# Tyrosinase copper-binding domain-containing protein (GLYMA_07G193600), Glycine max

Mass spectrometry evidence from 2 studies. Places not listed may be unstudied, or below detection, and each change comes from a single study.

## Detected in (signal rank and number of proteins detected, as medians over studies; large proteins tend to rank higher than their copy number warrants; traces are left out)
  leaf: #1900 of 7200 (1 study)
  root: #2200 of 5500 (1 study)

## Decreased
  roots including hypocotyl of 4-day-old soybean seedlings, flooding-tolerant mutant line | flooding (2 days) vs non-flooded, in mutant line | 1.6× (n=3)